## Gallus gallus KH domain-containing protein (KHDRBS3)

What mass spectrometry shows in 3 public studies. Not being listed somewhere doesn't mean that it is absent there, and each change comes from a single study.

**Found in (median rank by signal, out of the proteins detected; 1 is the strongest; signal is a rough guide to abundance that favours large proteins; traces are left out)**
• brain — #1800 of 6300 (1 study)
• chondrogenic micromass culture — #2200 of 5900 (1 study)

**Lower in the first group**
• day 15 vs day 1 of chondrogenic culture [chondrogenic micromass cultures from chicken embryonic limb bud chondroprogenitor cells]: 6.5x (n=3)
• day 6 vs day 1 of chondrogenic culture [chondrogenic micromass cultures from chicken embryonic limb bud chondroprogenitor cells]: 4x (n=3)

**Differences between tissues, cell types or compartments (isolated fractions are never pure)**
• migrasomes (collagen) vs cell body [Gallus gallus embryo cells]: 2.3x lower (n=3)
• migrasomes (trypsin) vs cell body [Gallus gallus embryo cells]: 1.9x lower (n=2)